## SHC-transforming protein 1 (Shc1) in Rattus norvegicus [Q5M824]

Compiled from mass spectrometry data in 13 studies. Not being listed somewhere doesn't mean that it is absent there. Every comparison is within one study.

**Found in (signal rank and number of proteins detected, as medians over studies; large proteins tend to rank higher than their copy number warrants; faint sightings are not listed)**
- C6 cells — rank 860 of 1300 (1 study)
- liver — rank 2000 of 4600 (3 studies, 1500 to 3300)
- NR8383 cells — rank 2500 of 6000 (1 study)
- heart primordium — rank 2800 of 7200 (1 study)
- prostate — rank 2100 of 3900 (1 study)
- primitive heart tube — rank 2900 of 7100 (1 study)
- astrocytes — rank 2200 of 3700 (1 study)
- neurointermediate lobe of pituitary — rank 3700 of 7000 (1 study)
- INS-1E cells — rank 4500 of 10000 (1 study)
- INS-1 cells — rank 3500 of 5000 (1 study)
- bone marrow mesenchymal stromal cells — rank 4800 of 7300 (1 study)
- heart — rank 4600 of 6700 (1 study)

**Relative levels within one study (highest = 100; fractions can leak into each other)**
- fractions of INS-1E cells: cytoplasm 100, whole 54, nucleus 43, membranes 18

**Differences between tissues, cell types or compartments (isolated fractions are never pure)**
- Rattus norvegicus INS-1E cells; membrane fraction vs total lysate: 3.5× lower (n=3)